# Fbxw5 (F-box/WD repeat-containing protein 5) in Rattus norvegicus

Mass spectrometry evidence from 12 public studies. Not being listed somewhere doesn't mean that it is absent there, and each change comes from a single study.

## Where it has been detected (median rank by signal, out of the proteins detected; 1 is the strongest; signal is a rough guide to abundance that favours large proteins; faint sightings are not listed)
* spermatids [#1500 of 4200 (1 study)]
* spermatocytes [#1900 of 4300 (1 study)]
* testis [#1600 of 2900 (3 studies, 1500 to 1800)]
* lung [#2200 of 5100 (1 study)]
* right ventricle [#2200 of 5300 (1 study)]
* left ventricle [#2300 of 5400 (1 study)]
* left atrium [#2500 of 5600 (1 study)]
* right atrium [#2600 of 5700 (1 study)]
* heart [#2600 of 4600 (5 studies, 2100 to 3600)]
* Sertoli cells [#2700 of 4400 (1 study)]
* lateral septum [#2600 of 3800 (1 study)]
* neurointermediate lobe of pituitary [#5200 of 7800 (1 study)]

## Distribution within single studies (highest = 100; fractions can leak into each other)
* testis 100, lung 52, skeletal muscle 35, kidney 18

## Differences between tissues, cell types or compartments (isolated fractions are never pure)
* lung vs kidney [Rattus norvegicus]: 2.7× higher (n=4)
* testis vs kidney [Rattus norvegicus]: 5.9× higher (n=4)